Title: Schizosaccharomyces pombe SPBC21H7.06c (Protein OPI10 homolog) [O60175]

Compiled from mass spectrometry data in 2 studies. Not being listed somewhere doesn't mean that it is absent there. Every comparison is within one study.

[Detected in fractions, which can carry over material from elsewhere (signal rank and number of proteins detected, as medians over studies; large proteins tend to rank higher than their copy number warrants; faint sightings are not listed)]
• cultured cells, culture medium [#370 of 2800 (1 study)]

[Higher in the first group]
• phosphate-free medium for 8 h vs before starvation [Schizosaccharomyces pombe whole-cell lysates]: 1.7x
• phosphate-free medium for 12 h vs before starvation [Schizosaccharomyces pombe whole-cell lysates]: 1.8x
• phosphate-free medium for 24 h vs before starvation [Schizosaccharomyces pombe whole-cell lysates]: 2.1x